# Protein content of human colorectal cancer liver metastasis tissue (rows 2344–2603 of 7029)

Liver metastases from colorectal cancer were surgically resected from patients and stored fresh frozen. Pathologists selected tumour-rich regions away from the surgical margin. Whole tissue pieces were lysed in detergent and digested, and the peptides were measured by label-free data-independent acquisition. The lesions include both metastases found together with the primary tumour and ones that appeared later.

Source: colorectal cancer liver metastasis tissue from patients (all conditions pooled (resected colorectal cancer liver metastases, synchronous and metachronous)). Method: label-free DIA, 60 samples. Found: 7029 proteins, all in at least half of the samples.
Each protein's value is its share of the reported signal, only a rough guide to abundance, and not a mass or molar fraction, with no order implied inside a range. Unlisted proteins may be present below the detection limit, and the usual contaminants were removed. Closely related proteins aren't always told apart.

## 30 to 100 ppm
gene,protein
ABCB7,"Iron-sulfur clusters transporter ABCB7, mitochondrial"
ABHD12,Lysophosphatidylserine lipase ABHD12
ACSF2,"Medium-chain acyl-CoA ligase ACSF2, mitochondrial"
ADGRE5,Adhesion G protein-coupled receptor E5
AGA,N(4)-(beta-N-acetylglucosaminyl)-L-asparaginase
AGPAT2,1-acyl-sn-glycerol-3-phosphate acyltransferase beta
AHNAK2,Protein AHNAK2
AKAP1,"A-kinase anchor protein 1, mitochondrial"
AKAP17A,A-kinase anchor protein 17A
AKR1C4,Aldo-keto reductase family 1 member C4
ALDH1L2,Mitochondrial 10-formyltetrahydrofolate dehydrogenase
ALDH8A1,2-aminomuconic semialdehyde dehydrogenase
ANK3,Ankyrin-3
ANKFY1,Rabankyrin-5
AP3S1,AP-3 complex subunit sigma-1
APOL2,Apolipoprotein L2
APOOL,MICOS complex subunit MIC27
ARAP1,"Arf-GAP with Rho-GAP domain, ANK repeat and PH domain-containing protein 1"
ARHGAP35,Rho GTPase-activating protein 35
ARMC10,Armadillo repeat-containing protein 10
ATP5MJ,"ATP synthase F(0) complex subunit j, mitochondrial"
ATP6V1C1,V-type proton ATPase subunit C 1
BACC1,BPTF-associated chromatin complex component 1
BAIAP2L1,BAR/IMD domain-containing adapter protein 2-like 1
BID,BH3-interacting domain death agonist
BPGM,Bisphosphoglycerate mutase
BTF3L4,Transcription factor BTF3 homolog 4
C8orf82,UPF0598 protein C8orf82
CARM1,Histone-arginine methyltransferase CARM1
CASP1,Caspase-1
CBR3,Carbonyl reductase [NADPH] 3
CBR4,3-oxoacyl-[acyl-carrier-protein] reductase
CCDC124,Coiled-coil domain-containing protein 124
CCDC47,PAT complex subunit CCDC47
CD46,Membrane cofactor protein
CD5L,CD5 antigen-like
CDH13,Cadherin-13
CFD,Complement factor D
CHMP3,Charged multivesicular body protein 3
CHMP4A,Charged multivesicular body protein 4a
CNOT1,CCR4-NOT transcription complex subunit 1
CNPY3,Protein canopy homolog 3
COA6,Cytochrome c oxidase assembly factor 6 homolog
COL11A1,Collagen alpha-1(XI) chain
COPS3,COP9 signalosome complex subunit 3
COPS5,COP9 signalosome complex subunit 5
COPS8,COP9 signalosome complex subunit 8
COQ8A,"Atypical kinase COQ8A, mitochondrial"
CPA2,Carboxypeptidase A2
CPSF7,Cleavage and polyadenylation specificity factor subunit 7
CRAT,Carnitine O-acetyltransferase
CRTAP,Cartilage-associated protein
CSNK2A2,Casein kinase II subunit alpha'
CTPS1,CTP synthase 1
CUL3,Cullin-3
CUL4A,Cullin-4A
CYBRD1,Plasma membrane ascorbate-dependent reductase CYBRD1
CYP2A13/CYP2A6,Cytochrome P450 2A13
CYP2E1,Cytochrome P450 2E1
CYP51A1,Lanosterol 14-alpha demethylase
DBN1,Drebrin
DDX60,Probable ATP-dependent RNA helicase DDX60
DHRS1,Dehydrogenase/reductase SDR family member 1
DMBT1,Scavenger receptor cysteine-rich domain-containing protein DMBT1
DNAJC13,DnaJ homolog subfamily C member 13
DPP9,Dipeptidyl peptidase 9
DR1,Protein Dr1
DSC2/DSC3,Desmocollin-2
DUSP23,Dual specificity protein phosphatase 23
DUT,"Deoxyuridine 5'-triphosphate nucleotidohydrolase, mitochondrial"
ECI2,Enoyl-CoA delta isomerase 2
EDC4,Enhancer of mRNA-decapping protein 4
EEA1,Early endosome antigen 1
EMC6,ER membrane protein complex subunit 6
ERAP2,Endoplasmic reticulum aminopeptidase 2
FAM98A,Protein FAM98A
FAP,Prolyl endopeptidase FAP
FECH,"Ferrochelatase, mitochondrial"
GALK2,N-acetylgalactosamine kinase
GBP2,Guanylate-binding protein 2
GCLM,Glutamate--cysteine ligase regulatory subunit
GLA,Alpha-galactosidase A
GNL1,Guanine nucleotide-binding protein-like 1
GNL3,Guanine nucleotide-binding protein-like 3
GOLGA3,Golgin subfamily A member 3
GPT,Alanine aminotransferase 1
GTF2F2,General transcription factor IIF subunit 2
GTPBP1,GTP-binding protein 1
HEATR1,HEAT repeat-containing protein 1
HIP1,Huntingtin-interacting protein 1
HIP1R,Huntingtin-interacting protein 1-related protein
HMOX1,Heme oxygenase 1
HNF4A,Hepatocyte nuclear factor 4-alpha
HNRNPLL,Heterogeneous nuclear ribonucleoprotein L-like
HPR,Haptoglobin-related protein
HSD17B2,17-beta-hydroxysteroid dehydrogenase type 2
HSPA14,Heat shock 70 kDa protein 14
HSPA2,Heat shock-related 70 kDa protein 2
HSPB6,Heat shock protein beta-6
HTT,Huntingtin
IBA57,"Iron-sulfur cluster assembly factor IBA57, mitochondrial"
ICAM3,Intercellular adhesion molecule 3
IMP3,U3 small nucleolar ribonucleoprotein protein IMP3
INO80,Chromatin-remodeling ATPase INO80
INPP5D,"Phosphatidylinositol 3,4,5-trisphosphate 5-phosphatase 1"
IPO9,Importin-9
ISG15,Ubiquitin-like protein ISG15
KDM1A,Lysine-specific histone demethylase 1A
KHK,Ketohexokinase
KLC4,Kinesin light chain 4
KPNA3,Importin subunit alpha-4
KYAT3,Kynurenine--oxoglutarate transaminase 3
KYNU,Kynureninase
LANCL2,LanC-like protein 2
LARP7,La-related protein 7
LNPK,Endoplasmic reticulum junction formation protein lunapark
LSR,Lipolysis-stimulated lipoprotein receptor
LTBP4,Latent-transforming growth factor beta-binding protein 4
LUC7L3,Luc7-like protein 3
MACF1,"Microtubule-actin cross-linking factor 1, isoforms 1/2/3/4/5"
MAN2A1,Alpha-mannosidase 2
MAN2C1,Alpha-mannosidase 2C1
MAPK13,Mitogen-activated protein kinase 13
MCM3,DNA replication licensing factor MCM3
MEP1A,Meprin A subunit alpha
MPP1,55 kDa erythrocyte membrane protein
MRC1,Macrophage mannose receptor 1
MRPL1,Large ribosomal subunit protein uL1m
MRPL12,Large ribosomal subunit protein bL12m
MRPL13,Large ribosomal subunit protein uL13m
MRPL15,Large ribosomal subunit protein uL15m
MRPL43,Large ribosomal subunit protein mL43
MRPL47,Large ribosomal subunit protein uL29m
MRPS22,Small ribosomal subunit protein mS22
MRPS27,Small ribosomal subunit protein mS27
MRRF,"Ribosome-recycling factor, mitochondrial"
MSI2,RNA-binding protein Musashi homolog 2
MUC1,Mucin-1
MUC5B,Mucin-5B
MYBBP1A,Myb-binding protein 1A
MYO1E,Unconventional myosin-Ie
NCBP1,Nuclear cap-binding protein subunit 1
NDUFA7,NADH dehydrogenase [ubiquinone] 1 alpha subcomplex subunit 7
NDUFAF3,NADH dehydrogenase [ubiquinone] 1 alpha subcomplex assembly factor 3
NEK9,Serine/threonine-protein kinase Nek9
NLN,"Neurolysin, mitochondrial"
NOLC1,Nucleolar and coiled-body phosphoprotein 1
NPLOC4,Nuclear protein localization protein 4 homolog
NT5C,"5'(3')-deoxyribonucleotidase, cytosolic type"
NTPCR,Cancer-related nucleoside-triphosphatase
NUBP1,Cytosolic Fe-S cluster assembly factor NUBP1
NUDCD2,NudC domain-containing protein 2
NUP107,Nuclear pore complex protein Nup107
NUP54,Nucleoporin p54
OCLN,Occludin
OLFML3,Olfactomedin-like protein 3
PACS1,Phosphofurin acidic cluster sorting protein 1
PAK1,Serine/threonine-protein kinase PAK 1
PAWR,PRKC apoptosis WT1 regulator protein
PDCD11,Protein RRP5 homolog
PDE12,"2',5'-phosphodiesterase 12"
PDLIM4,PDZ and LIM domain protein 4
PFKFB2,"6-phosphofructo-2-kinase/fructose-2,6-bisphosphatase 2"
PHF5A,PHD finger-like domain-containing protein 5A
PIGR,Polymeric immunoglobulin receptor
PKLR,Pyruvate kinase PKLR
PLEKHA6,Pleckstrin homology domain-containing family A member 6
PLGRKT,Plasminogen receptor (KT)
PLXNB2,Plexin-B2
PM20D2,Xaa-Arg dipeptidase
PNN,Pinin
POLR2B,DNA-directed RNA polymerase II subunit RPB2
POLR2E,"DNA-directed RNA polymerases I, II, and III subunit RPABC1"
PPIC,Peptidyl-prolyl cis-trans isomerase C
PPIH,Peptidyl-prolyl cis-trans isomerase H
PPM1A/PPM1B,Protein phosphatase 1A
PPP1CC,Serine/threonine-protein phosphatase PP1-gamma catalytic subunit
PRKCD,Protein kinase C delta type
PROCR,Endothelial protein C receptor
PTCD3,Small ribosomal subunit protein mS39
PTGFRN,Prostaglandin F2 receptor negative regulator
PTPN11,Tyrosine-protein phosphatase non-receptor type 11
PXDN,Peroxidasin homolog
QNG1,Queuosine 5'-phosphate N-glycosylase/hydrolase
QTRT1,Queuine tRNA-ribosyltransferase catalytic subunit 1
RABL3,Rab-like protein 3
RASA1,Ras GTPase-activating protein 1
RBBP9,Serine hydrolase RBBP9
RBM25,RNA-binding protein 25
RBM4/RBM4B,RNA-binding protein 4
RBM47,RNA-binding protein 47
RDH16,Retinol dehydrogenase 16
RETSAT,"All-trans-retinol 13,14-reductase"
REXO2,"Oligoribonuclease, mitochondrial"
RGN,Regucalcin
RHOT2,Mitochondrial Rho GTPase 2
RP2,Protein XRP2
RPA2,Replication protein A 32 kDa subunit
RPUSD3,Mitochondrial mRNA pseudouridine synthase RPUSD3
RUSF1,RUS family member 1
SCAMP2,Secretory carrier-associated membrane protein 2
SCPEP1,Retinoid-inducible serine carboxypeptidase
SEC11C,Signal peptidase complex catalytic subunit SEC11C
SEC24A,Protein transport protein Sec24A
SELENOP,Selenoprotein P
SERPINA7,Thyroxine-binding globulin
SERPINE2,Glia-derived nexin
SF3B4,Splicing factor 3B subunit 4
SGTA,Small glutamine-rich tetratricopeptide repeat-containing protein alpha
SH3KBP1,SH3 domain-containing kinase-binding protein 1
SHTN1,Shootin-1
SLC25A12,"Electrogenic aspartate/glutamate antiporter SLC25A12, mitochondrial"
SLC35B2,Adenosine 3'-phospho 5'-phosphosulfate transporter 1
SLC37A4,Glucose-6-phosphate exchanger SLC37A4
SLC44A4,Choline transporter-like protein 4
SLK,STE20-like serine/threonine-protein kinase
SNF8,Vacuolar-sorting protein SNF8
SPAG9,C-Jun-amino-terminal kinase-interacting protein 4
SPNS1,Protein spinster homolog 1
SRP54,Signal recognition particle subunit SRP54
SRPK1,SRSF protein kinase 1
SRPX2,Sushi repeat-containing protein SRPX2
STAG2/STAG1,Cohesin subunit SA-2
STAU1,Double-stranded RNA-binding protein Staufen homolog 1
STK10,Serine/threonine-protein kinase 10
STK39,STE20/SPS1-related proline-alanine-rich protein kinase
STRIP1,Striatin-interacting protein 1
STRN,Striatin
STX4,Syntaxin-4
STXBP3,Syntaxin-binding protein 3
SUPV3L1,"ATP-dependent RNA helicase SUPV3L1, mitochondrial"
TBL2,Transducin beta-like protein 2
TCERG1,Transcription elongation regulator 1
TCIRG1,V-type proton ATPase 116 kDa subunit a 3
TGFB1I1,Transforming growth factor beta-1-induced transcript 1 protein
THOC6,THO complex subunit 6
TIGAR,"Fructose-2,6-bisphosphatase TIGAR"
TIMP3,Metalloproteinase inhibitor 3
TIPRL,TIP41-like protein
TMEM11,"Transmembrane protein 11, mitochondrial"
TMEM176B,Transmembrane protein 176B
TNKS1BP1,182 kDa tankyrase-1-binding protein
TP53I3,Quinone oxidoreductase PIG3
TRAM1,Translocating chain-associated membrane protein 1
TRIP6,Thyroid receptor-interacting protein 6
TXNDC11,Thioredoxin domain-containing protein 11
UBAP2L,Ubiquitin-associated protein 2-like
UBE2Z,Ubiquitin-conjugating enzyme E2 Z
UGT2B4,UDP-glucuronosyltransferase 2B4
UGT8,2-hydroxyacylsphingosine 1-beta-galactosyltransferase
UNC45A,Protein unc-45 homolog A
VMA21,Vacuolar ATPase assembly integral membrane protein VMA21
VPS13C,Intermembrane lipid transfer protein VPS13C
VWA1,von Willebrand factor A domain-containing protein 1
VWA8,von Willebrand factor A domain-containing protein 8
WBP2,WW domain-binding protein 2
WDR12,Ribosome biogenesis protein WDR12
WDR5,WD repeat-containing protein 5
XYLB,Xylulose kinase
YIF1A,Protein YIF1A